Caenorhabditis elegans sym-4 (WD repeat-containing protein 44)

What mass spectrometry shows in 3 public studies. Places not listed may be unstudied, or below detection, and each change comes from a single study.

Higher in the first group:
UV-B (60 mJ/cm2, 6 h) vs mock treatment [whole L1 larvae of Caenorhabditis elegans lin-52(n771) mutants]: 2.1x (n=5)

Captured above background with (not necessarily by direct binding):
DAF-16::TurboID pull-down vs control line pull-down, wild-type background [streptavidin pull-downs of biotinylated proteins from whole Caenorhabditis elegans animals]: quantified only in DAF-16 wild type (n=3)
TurboID::PRG-1 pull-down vs TurboID::PIE-1 3'UTR control [TurboID proximity-labelling pull-downs from adult Caenorhabditis elegans]: 3x (n=3)